Title: Uncharacterized protein (CHLRE_12g490500v5), Chlamydomonas reinhardtii

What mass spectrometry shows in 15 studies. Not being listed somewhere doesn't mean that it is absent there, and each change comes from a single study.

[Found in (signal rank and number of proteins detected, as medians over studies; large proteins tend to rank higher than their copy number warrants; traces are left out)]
- cultured cells  rank 690 of 2600 (12 studies, middle half 550 to 750)

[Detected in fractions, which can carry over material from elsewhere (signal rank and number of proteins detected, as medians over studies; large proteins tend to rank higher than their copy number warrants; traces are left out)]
- cultured cells, thylakoid membranes  rank 190 of 1300 (1 study)
- cultured cells, thylakoids  rank 340 of 2200 (1 study)

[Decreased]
- Chlamydomonas reinhardtii CC-4349 cells grown photoautotrophically; very low CO2 (24 h) vs high CO2, in wild type: 4.8-fold (n=6)
- Chlamydomonas reinhardtii CC-4349 cells grown photoautotrophically; very low CO2 (24 h) vs high CO2, in CP12 deletion mutant: 3.4-fold (n=6)

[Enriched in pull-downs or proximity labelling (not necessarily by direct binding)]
- anti-HA pull-downs of plastid ribosomes (uL5c-HA) from Chlamydomonas reinhardtii CC-1690 cells vs anti-HA pull-downs from Chlamydomonas reinhardtii CC-1690 cells without HA-tagged protein; uL5c-HA pull-down vs untagged control, both after 15 min at 40 °C: 4-fold (n=3)